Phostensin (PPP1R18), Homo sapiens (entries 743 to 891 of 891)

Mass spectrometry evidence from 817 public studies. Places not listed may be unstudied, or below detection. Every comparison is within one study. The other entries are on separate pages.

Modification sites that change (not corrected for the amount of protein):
- S125 phosphorylation (Q6NYC8): human pluripotent stem cells differentiating into cerebral organoids | 4 days vs 0 min of differentiation | 1.8-fold higher (n=4)
- S125 phosphorylation (Q6NYC8): human pluripotent stem cells differentiating into cerebral organoids | 8 days vs 0 min of differentiation | 1.8-fold higher (n=4)
- S125 phosphorylation (Q6NYC8): human SW-480 colorectal adenocarcinoma cells | LB-100 (4 µM, 12 h) vs untreated | 1.6-fold higher (n=4)
- S133 phosphorylation (Q6NYC8): human BL-2 Burkitt lymphoma cells | 30 min anti-IgM stimulation vs unstimulated, both with DMSO solvent | 1.4-fold lower (n=2)
- S133 phosphorylation (Q6NYC8): human cardiac myocytes (HCM) in culture | 10% serum (10 min) vs untreated | 3.1-fold lower (n=4)
- S133 phosphorylation (Q6NYC8): human DLD-1 cells | 10% serum (10 min) vs untreated | 5.4-fold lower (n=4)
- S133 phosphorylation (Q6NYC8): human foreskin fibroblast HFF-1 cells | monkeypox virus infection (12 h) vs mock | 2.2-fold lower (n=5)
- S133 phosphorylation (Q6NYC8): differentiated human SGBS adipocytes at day 12 | 2 µM rosiglitazone vs solvent control | 1.7-fold lower (n=4)
- S133 phosphorylation (Q6NYC8): differentiated human SGBS adipocytes at day 12 vs human SGBS preadipocytes | differentiated adipocytes (solvent) vs preadipocytes | 1.8-fold higher (n=4)
- S133 phosphorylation (Q6NYC8): human skin-derived mast cells cultured from skin | SCF (8 min) vs untreated | 2.3-fold lower (n=3)
- S145 phosphorylation (Q6NYC8): human NCI-H358 lung cancer cells | MRTX1257 (72 h) vs DMSO | 1.6-fold lower (n=4)
- S145 phosphorylation (Q6NYC8): human HMEC-1 microvascular endothelial cells | calcium ionophore-derived EVs (30 min) vs PBS | 2.7-fold lower (n=3)
- S145 phosphorylation (Q6NYC8): human Jurkat T cells | activation for 6 h vs unstimulated | 1.8-fold higher (n=3)
- S145 phosphorylation (Q6NYC8): human Jurkat T cells | activation for 18 h vs unstimulated | 2-fold higher (n=3)
- S145 phosphorylation (Q6NYC8): human pluripotent stem cells differentiating into cerebral organoids | 4 days vs 0 min of differentiation | 1.8-fold higher (n=4)
- S145 phosphorylation (Q6NYC8): human pluripotent stem cells differentiating into cerebral organoids | 8 days vs 0 min of differentiation | 2-fold higher (n=4)
- S175 phosphorylation (Q6NYC8): mononuclear cells from acute myeloid leukemia patient blood, snap-frozen | overnight delay vs direct processing, both snap-frozen | 3.7-fold higher (n=2)
- S175 phosphorylation (Q6NYC8): human MIA PaCa-2 pancreatic cancer cells | MRTX1257 (24 h) vs DMSO | 1.7-fold lower (n=4)
- S175 phosphorylation (Q6NYC8): human PANC-1 pancreatic carcinoma cells | vvDD-IL2 vaccinia virus infection vs mock | 1.4-fold higher (n=4)
- S175 phosphorylation (Q6NYC8): human retinal pigment epithelial cells | USP7 inhibitor (2 h) vs untreated | 1.5-fold higher (n=3)
- S175 phosphorylation (Q6NYC8): human retinal pigment epithelial cells | USP7 inhibitor (4 h) vs untreated | 1.9-fold higher (n=2)
- S175 phosphorylation (Q6NYC8): human retinal pigment epithelial cells | okadaic acid vs untreated | 2-fold higher (n=3)
- S175 phosphorylation (Q6NYC8): human RPE1 epithelial cells | DYRK1B-SFB overexpression (doxycycline, 36 h) vs DYRK1B control line | 1.3-fold lower (n=2)
- S175 phosphorylation (Q6NYC8): human SW-480 colorectal adenocarcinoma cells | LB-100 (4 µM, 12 h) vs untreated | 2.5-fold higher (n=4)
- S187 phosphorylation (Q6NYC8): human BL-2 Burkitt lymphoma cells | 30 min anti-IgM stimulation vs unstimulated, both with DMSO solvent | 1.7-fold higher (n=2)
- S195 phosphorylation (Q6NYC8): human BL-2 Burkitt lymphoma cells | 30 min anti-IgM stimulation vs unstimulated, both with DMSO solvent | 1.4-fold higher (n=2)
- S195 phosphorylation (Q6NYC8): human cardiac myocytes (HCM) in culture | 10% serum (10 min) vs untreated | 1.8-fold higher (n=4)
- S195 phosphorylation (Q6NYC8): human DLD-1 cells | 10% serum (10 min) vs untreated | 2.7-fold higher (n=4)
- S195 phosphorylation (Q6NYC8): human NCI-H358 lung cancer cells | MRTX1257 (24 h) vs DMSO | 1.5-fold lower (n=4)
- S195 phosphorylation (Q6NYC8): mononuclear cells from acute myeloid leukemia patient blood, snap-frozen | overnight delay vs direct processing, both snap-frozen | 6.2-fold higher (n=2)
- S195 phosphorylation (Q6NYC8): human retinal pigment epithelial cells | USP7 inhibitor (2 h) vs untreated | 2-fold higher (n=3)
- S195 phosphorylation (Q6NYC8): human retinal pigment epithelial cells | USP7 inhibitor (4 h) vs untreated | 2.4-fold higher (n=2)
- S195 phosphorylation (Q6NYC8): human retinal pigment epithelial cells | okadaic acid vs untreated | 1.8-fold higher (n=3)
- S195 phosphorylation (Q6NYC8): human RPE1 epithelial cells | DYRK1B-SFB overexpression (doxycycline, 36 h) vs DYRK1B control line | 1.4-fold higher (n=2)
- S195 phosphorylation (Q6NYC8): human RPE-1 retinal pigment epithelial cells | DYRK1A(WT)-SFB overexpression vs parental | 1.4-fold higher (n=4)
- S195 phosphorylation (Q6NYC8): human RPE-1 retinal pigment epithelial cells | kinase-dead DYRK1A(K188R)-SFB vs wild-type DYRK1A-SFB overexpression | 1.5-fold lower (n=4)
- S195 phosphorylation (Q6NYC8): human skin-derived mast cells cultured from skin | SCF (30 min) vs untreated | 1.7-fold higher (n=3)
- S195 phosphorylation (Q6NYC8): human skin-derived mast cells cultured from foreskin tissue | SCF (30 min) vs untreated | 1.7-fold higher (n=3)
- S195 phosphorylation (Q6NYC8): human pluripotent stem cells differentiating into cerebral organoids | 4 days vs 0 min of differentiation | 1.4-fold higher (n=4)
- S195 phosphorylation (Q6NYC8): human pluripotent stem cells differentiating into cerebral organoids | 8 days vs 0 min of differentiation | 2.6-fold higher (n=4)
- S195 phosphorylation (Q6NYC8): CMAS knockout THP-1 macrophages stimulated with LPS | lipid-tethered Siglec-9 glycopolypeptide vs vehicle, both with LPS for 5 min | 1.6-fold higher (n=3)
- S195 phosphorylation (Q6NYC8): human U251 glioblastoma cells | 10 µM ALGERNON (72 h) vs untreated | 2-fold higher (n=4)
- S209 phosphorylation (Q6NYC8): human HaCaT cells | 10% serum (10 min) vs untreated | 4.3-fold lower (n=4)
- S209 phosphorylation (Q6NYC8): human MIA PaCa-2 cells | 10% serum (10 min) vs untreated | 3.2-fold lower (n=4)
- S209 and/or S213 phosphorylation (Q6NYC8): human 59M ovarian cancer cells | CT45 siRNA vs control siRNA, carboplatin | quantified only in siCtrl carboplatin (n=4)
- S209 and/or S213 phosphorylation (Q6NYC8): human retinal pigment epithelial cells | USP7 inhibitor (2 h) vs untreated | 1.8-fold higher (n=3)
- S209 and/or S213 phosphorylation (Q6NYC8): human retinal pigment epithelial cells | USP7 inhibitor (4 h) vs untreated | 4.6-fold higher (n=2)
- S209 and/or S213 phosphorylation (Q6NYC8): human RPE-1 retinal pigment epithelial cells | DYRK1A(WT)-SFB overexpression vs parental | 1.4-fold lower (n=4)
- S213 phosphorylation (Q6NYC8): human HaCaT cells | 10% serum (10 min) vs untreated | 4.3-fold lower (n=4)
- S213 phosphorylation (Q6NYC8): human MIA PaCa-2 cells | 10% serum (10 min) vs untreated | 3.2-fold lower (n=4)
- S221 phosphorylation (Q6NYC8): human MDA-MB-231 breast cancer cells | 500 nM HSND80 (4 h) vs DMSO | 2-fold lower (n=4)
- S224 phosphorylation (Q6NYC8): human BL-2 Burkitt lymphoma cells | 30 min anti-IgM stimulation vs unstimulated, both with DMSO solvent | 1.6-fold higher (n=2)
- S224 phosphorylation (Q6NYC8): human NCI-H358 lung cancer cells | MRTX1257 (24 h) vs DMSO | 1.3-fold lower (n=4)
- S224 phosphorylation (Q6NYC8): human HCT116 cells | Salmonella infection (30 min) vs uninfected | 1.8-fold higher (n=3)
- S224 phosphorylation (Q6NYC8): human HCT116 cells | Salmonella infection (2 h) vs uninfected | 2.2-fold higher (n=3)
- S224 phosphorylation (Q6NYC8): human foreskin fibroblast HFF-1 cells | monkeypox virus infection (24 h) vs mock | 2.2-fold higher (n=5)
- S224 phosphorylation (Q6NYC8): human Jurkat T cells | activation for 15 min vs unstimulated | 1.8-fold higher (n=3)
- S224 phosphorylation (Q6NYC8): human Jurkat T cells | activation for 6 h vs unstimulated | 2.1-fold higher (n=3)
- S224 phosphorylation (Q6NYC8): human Jurkat T cells | activation for 18 h vs unstimulated | 2-fold higher (n=3)
- S224 phosphorylation (Q6NYC8): human liver cancer cells | PIM3 overexpression vs control | 1.9-fold higher (n=3)
- S224 phosphorylation (Q6NYC8): primary human monocyte-derived macrophages differentiated in vitro from blood CD14+ monocytes | M2a (M-CSF, then IL-4 and IL-13) vs M1 (GM-CSF, then LPS and IFN-γ) | 5.1-fold lower (n=4)
- S224 phosphorylation (Q6NYC8): human pancreatic islets from an organ donor | GLP-1 (100 nM) vs buffer with 10 mM glucose | 2.1-fold lower (n=4)
- S224 phosphorylation (Q6NYC8): human retinal pigment epithelial cells | USP7 inhibitor (2 h) vs untreated | 2.2-fold higher (n=3)
- S224 phosphorylation (Q6NYC8): human retinal pigment epithelial cells | USP7 inhibitor (4 h) vs untreated | 2.6-fold higher (n=2)
- S224 phosphorylation (Q6NYC8): human retinal pigment epithelial cells | okadaic acid vs untreated | 1.9-fold higher (n=3)
- S224 phosphorylation (Q6NYC8): differentiated human SGBS adipocytes at day 12 | 2 µM rosiglitazone vs solvent control | 3.2-fold lower (n=4)
- S224 phosphorylation (Q6NYC8): differentiated human SGBS adipocytes at day 12 vs human SGBS preadipocytes | differentiated adipocytes (solvent) vs preadipocytes | 3.1-fold lower (n=4)
- S224 phosphorylation (Q6NYC8): human skin-derived mast cells cultured from skin | SCF (30 min) vs untreated | 3-fold higher (n=3)
- S224 phosphorylation (Q6NYC8): human skin-derived mast cells cultured from skin | SCF (8 min) vs untreated | 3.4-fold higher (n=3)
- S224 phosphorylation (Q6NYC8): human skin-derived mast cells cultured from foreskin tissue | SCF (30 min) vs untreated | 3-fold higher (n=3)
- S224 phosphorylation (Q6NYC8): human pluripotent stem cells differentiating into cerebral organoids | 4 days vs 0 min of differentiation | 1.4-fold higher (n=4)
- S224 phosphorylation (Q6NYC8): human pluripotent stem cells differentiating into cerebral organoids | 8 days vs 0 min of differentiation | 1.9-fold higher (n=4)
- S224 phosphorylation (Q6NYC8): human SW-480 colorectal adenocarcinoma cells | LB-100 (4 µM, 12 h) vs untreated | 1.6-fold higher (n=4)
- S224 phosphorylation (Q6NYC8): CMAS knockout THP-1 macrophages stimulated with LPS | lipid-tethered Siglec-9 glycopolypeptide vs vehicle, both with LPS for 5 min | 2.6-fold higher (n=3)
- S224 phosphorylation (Q6NYC8): human U251 glioblastoma cells | 10 µM ALGERNON (72 h) vs untreated | 1.8-fold higher (n=4)
- S228 phosphorylation (Q6NYC8): differentiated human SGBS adipocytes at day 12 | 2 µM rosiglitazone vs solvent control | 2.9-fold lower (n=4)
- S228 phosphorylation (Q6NYC8): differentiated human SGBS adipocytes at day 12 vs human SGBS preadipocytes | differentiated adipocytes (solvent) vs preadipocytes | 4.4-fold lower (n=4)
- S228 phosphorylation (Q6NYC8): human pluripotent stem cells differentiating into cerebral organoids | 8 days vs 0 min of differentiation | 2.4-fold higher (n=4)
- S307 phosphorylation (Q6NYC8): human foreskin fibroblast HFF-1 cells | monkeypox virus infection (24 h) vs mock | quantified only in MPXV 24 h (n=5)
- S308 phosphorylation (Q6NYC8): human foreskin fibroblast HFF-1 cells | monkeypox virus infection (24 h) vs mock | quantified only in MPXV 24 h (n=5)
- S308 phosphorylation (Q6NYC8): human retinal pigment epithelial cells | USP7 inhibitor (2 h) vs untreated | 1.9-fold higher (n=3)
- S308 phosphorylation (Q6NYC8): human retinal pigment epithelial cells | USP7 inhibitor (4 h) vs untreated | 2.8-fold higher (n=2)
- S308 phosphorylation (Q6NYC8): human retinal pigment epithelial cells | okadaic acid vs untreated | 1.5-fold higher (n=3)
- S361 phosphorylation (Q6NYC8): human retinal pigment epithelial cells | USP7 inhibitor (2 h) vs untreated | 1.6-fold higher (n=3)
- S361 phosphorylation (Q6NYC8): human retinal pigment epithelial cells | USP7 inhibitor (4 h) vs untreated | 3.1-fold higher (n=2)
- S368 phosphorylation (Q6NYC8): human BL-2 Burkitt lymphoma cells | 30 min anti-IgM stimulation vs unstimulated, both with DMSO solvent | 1.9-fold higher (n=2)
- S368 phosphorylation (Q6NYC8): human cardiac myocytes (HCM) in culture | 10% serum (10 min) vs untreated | 1.9-fold higher (n=4)
- S368 phosphorylation (Q6NYC8): human NCI-H358 lung cancer cells | MRTX1257 (24 h) vs DMSO | 1.8-fold lower (n=4)
- S368 phosphorylation (Q6NYC8): human NCI-H358 lung cancer cells | MRTX1257 (72 h) vs DMSO | 1.8-fold lower (n=4)
- S368 phosphorylation (Q6NYC8): human HCT116 cells | Salmonella infection (30 min) vs uninfected | 1.5-fold higher (n=3)
- S368 phosphorylation (Q6NYC8): human HCT116 cells | Salmonella infection (2 h) vs uninfected | 1.6-fold higher (n=3)
- S368 phosphorylation (Q6NYC8): human foreskin fibroblast HFF-1 cells | monkeypox virus infection (12 h) vs mock | 2.1-fold higher (n=5)
- S368 phosphorylation (Q6NYC8): human foreskin fibroblast HFF-1 cells | monkeypox virus infection (24 h) vs mock | 5.1-fold higher (n=5)
- S368 phosphorylation (Q6NYC8): human MIA PaCa-2 pancreatic cancer cells | MRTX1257 (24 h) vs DMSO | 1.4-fold lower (n=4)
- S368 phosphorylation (Q6NYC8): human PANC-1 pancreatic carcinoma cells | vvDD-IL2 vaccinia virus infection vs mock | 2.2-fold higher (n=4)
- S368 phosphorylation (Q6NYC8): human retinal pigment epithelial cells | USP7 inhibitor (2 h) vs untreated | 3.4-fold higher (n=3)
- S368 phosphorylation (Q6NYC8): human retinal pigment epithelial cells | USP7 inhibitor (4 h) vs untreated | 3.6-fold higher (n=2)
- S368 phosphorylation (Q6NYC8): human retinal pigment epithelial cells | okadaic acid vs untreated | 2.1-fold higher (n=3)
- S368 phosphorylation (Q6NYC8): differentiated human SGBS adipocytes at day 12 | 2 µM rosiglitazone vs solvent control | quantified only in solvent (n=4)
- S368 phosphorylation (Q6NYC8): human skin-derived mast cells cultured from skin | SCF (30 min) vs untreated | 3.8-fold higher (n=3)
- S368 phosphorylation (Q6NYC8): human skin-derived mast cells cultured from foreskin tissue | SCF (30 min) vs untreated | 3.8-fold higher (n=3)
- S368 phosphorylation (Q6NYC8): human pluripotent stem cells differentiating into cerebral organoids | 4 days vs 0 min of differentiation | 1.7-fold higher (n=4)
- S368 phosphorylation (Q6NYC8): human pluripotent stem cells differentiating into cerebral organoids | 8 days vs 0 min of differentiation | 2.7-fold higher (n=4)
- S368 phosphorylation (Q6NYC8): human SW-480 colorectal adenocarcinoma cells | LB-100 (4 µM, 12 h) vs untreated | 2-fold higher (n=4)
- S368 phosphorylation (Q6NYC8): CMAS knockout THP-1 macrophages stimulated with LPS | lipid-tethered Siglec-9 glycopolypeptide vs vehicle, both with LPS for 5 min | 1.7-fold higher (n=3)
- S368 phosphorylation (Q6NYC8): human U251 glioblastoma cells | 10 µM ALGERNON (72 h) vs untreated | 2-fold higher (n=4)
- S401 phosphorylation (Q6NYC8): human RPE-1 retinal pigment epithelial cells | DYRK1A(WT)-SFB overexpression vs parental | 2.4-fold higher (n=4)
- S401 phosphorylation (Q6NYC8): human RPE-1 retinal pigment epithelial cells | kinase-dead DYRK1A(K188R)-SFB vs wild-type DYRK1A-SFB overexpression | 2.7-fold lower (n=4)
- S432 phosphorylation (Q6NYC8): human BL-2 Burkitt lymphoma cells | 30 min anti-IgM stimulation vs unstimulated, both with DMSO solvent | 1.3-fold higher (n=2)
- S432 phosphorylation (Q6NYC8): human BT-474 cells | 10% serum (10 min) vs untreated | 1.7-fold higher (n=4)
- S432 phosphorylation (Q6NYC8): human cardiac myocytes (HCM) in culture | 10% serum (10 min) vs untreated | 1.6-fold higher (n=4)
- S432 phosphorylation (Q6NYC8): human DLD-1 cells | 10% serum (10 min) vs untreated | 3.2-fold higher (n=4)
- S432 phosphorylation (Q6NYC8): human HaCaT cells | 10% serum (10 min) vs untreated | 1.7-fold higher (n=4)
- S432 phosphorylation (Q6NYC8): primary human monocyte-derived macrophages differentiated in vitro from blood CD14+ monocytes | M2a (M-CSF, then IL-4 and IL-13) vs M1 (GM-CSF, then LPS and IFN-γ) | 5.7-fold lower (n=4)
- S432 phosphorylation (Q6NYC8): human RPE-1 retinal pigment epithelial cells | kinase-dead DYRK1A(K188R)-SFB vs wild-type DYRK1A-SFB overexpression | 1.3-fold lower (n=4)
- S432 phosphorylation (Q6NYC8): differentiated human SGBS adipocytes at day 12 | 2 µM rosiglitazone vs solvent control | 1.9-fold lower (n=4)
- S432 phosphorylation (Q6NYC8): differentiated human SGBS adipocytes at day 12 vs human SGBS preadipocytes | differentiated adipocytes (solvent) vs preadipocytes | 2.2-fold lower (n=4)
- S432 phosphorylation (Q6NYC8): human skin-derived mast cells cultured from skin | SCF (8 min) vs untreated | 7.2-fold higher (n=3)
- S432 phosphorylation (Q6NYC8): human skin-derived mast cells cultured from skin | SCF (30 min) vs untreated | 7.5-fold higher (n=3)
- S432 phosphorylation (Q6NYC8): human skin-derived mast cells cultured from foreskin tissue | SCF (8 min) vs untreated | 7.2-fold higher (n=3)
- S432 phosphorylation (Q6NYC8): human skin-derived mast cells cultured from foreskin tissue | SCF (30 min) vs untreated | 7.5-fold higher (n=3)
- S432 phosphorylation (Q6NYC8): human T24 bladder cancer cells | hypoxia and glucose deprivation vs normoxia and glucose-replete | 3.2-fold lower (n=3)
- S432 phosphorylation (Q6NYC8): human WM239a melanoma cells stably expressing BRAF V600E | trametinib (1 µM, 2 h) vs DMSO | 2.2-fold lower (n=4)
- S468 phosphorylation (Q6NYC8): human BL-2 Burkitt lymphoma cells | 30 min anti-IgM stimulation vs unstimulated, both with DMSO solvent | 2.3-fold higher (n=2)
- S468 phosphorylation (Q6NYC8): human RPE1 epithelial cells | DYRK1B-SFB overexpression (doxycycline, 36 h) vs DYRK1B control line | 1.4-fold lower (n=2)
- S490 phosphorylation (Q6NYC8): human BL-2 Burkitt lymphoma cells | 30 min anti-IgM stimulation vs unstimulated, both with DMSO solvent | 1.4-fold higher (n=2)
- S490 phosphorylation (Q6NYC8): human cardiac myocytes (HCM) in culture | 10% serum (10 min) vs untreated | 6.3-fold higher (n=4)
- S490 phosphorylation (Q6NYC8): human HaCaT cells | 10% serum (10 min) vs untreated | 2.4-fold higher (n=4)
- S490 phosphorylation (Q6NYC8): human ML-1 cells | 10% serum (10 min) vs untreated | 2.9-fold higher (n=4)
- S490 phosphorylation (Q6NYC8): human skin-derived mast cells cultured from skin | SCF (8 min) vs untreated | 6.6-fold higher (n=3)
- S490 phosphorylation (Q6NYC8): human WM239a melanoma cells stably expressing BRAF V600E | trametinib (1 µM, 2 h) vs DMSO | 2.5-fold lower (n=4)
- S530 phosphorylation (Q6NYC8): human retinal pigment epithelial cells | USP7 inhibitor (2 h) vs untreated | 2.3-fold lower (n=3)
- S530 phosphorylation (Q6NYC8): human retinal pigment epithelial cells | USP7 inhibitor (4 h) vs untreated | 2.9-fold lower (n=2)
- S530 phosphorylation (Q6NYC8): human retinal pigment epithelial cells | okadaic acid vs untreated | 1.5-fold lower (n=3)
- S54 phosphorylation (Q6NYC8): human HaCaT cells | 10% serum (10 min) vs untreated | 1.7-fold lower (n=4)
- T199 phosphorylation (Q6NYC8): human BL-2 Burkitt lymphoma cells | 30 min anti-IgM stimulation vs unstimulated, both with DMSO solvent | 1.9-fold lower (n=2)
- T199 phosphorylation (Q6NYC8): human PANC-1 pancreatic carcinoma cells | vvDD-IL2 vaccinia virus infection vs mock | 1.3-fold lower (n=4)
- T199 phosphorylation (Q6NYC8): human retinal pigment epithelial cells | USP7 inhibitor (2 h) vs untreated | 1.4-fold higher (n=3)
- T199 phosphorylation (Q6NYC8): human retinal pigment epithelial cells | USP7 inhibitor (4 h) vs untreated | 1.9-fold higher (n=2)
- T199 phosphorylation (Q6NYC8): human retinal pigment epithelial cells | okadaic acid vs untreated | 1.4-fold higher (n=3)
- T199 phosphorylation (Q6NYC8): human RPE1 epithelial cells | DYRK1B-SFB overexpression (doxycycline, 36 h) vs DYRK1B control line | 2.3-fold lower (n=2)
- T199 phosphorylation (Q6NYC8): human U251 glioblastoma cells | 10 µM ALGERNON (72 h) vs untreated | 2.1-fold higher (n=4)
- T493 phosphorylation (Q6NYC8): human RPE-1 retinal pigment epithelial cells | DYRK1A(WT)-SFB overexpression vs parental | 1.3-fold higher (n=4)
- Y230 tyrosine phosphorylation (Q6NYC8): human DOHH2 B-cell lymphoma cells | CSK inhibitor (15 min) vs DMSO | 1.8-fold lower (n=3)
- Y230 tyrosine phosphorylation (Q6NYC8): human DOHH2 B-cell lymphoma cells | CSK inhibitor (120 min) vs DMSO | 5.2-fold lower (n=3)
- Y230 phosphorylation (Q6NYC8): human K562 chronic myeloid leukemia cells and their imatinib-resistant derivative ImR | imatinib vs untreated in K562 | 2.6-fold lower (n=4)
- Y230 phosphotyrosine (Q6NYC8): human TMD8 lymphoma cells expressing BTK | BTK L528W vs wild-type BTK, both DMSO-treated | 1.4-fold higher (n=2)
- Y230 tyrosine phosphorylation (Q6NYC8): human TMD8 B-cell lymphoma cells | CSK inhibitor (15 min) vs DMSO | 1.9-fold lower (n=3)
- Y230 tyrosine phosphorylation (Q6NYC8): human TMD8 B-cell lymphoma cells | CSK inhibitor (120 min) vs DMSO | 2.9-fold lower (n=3)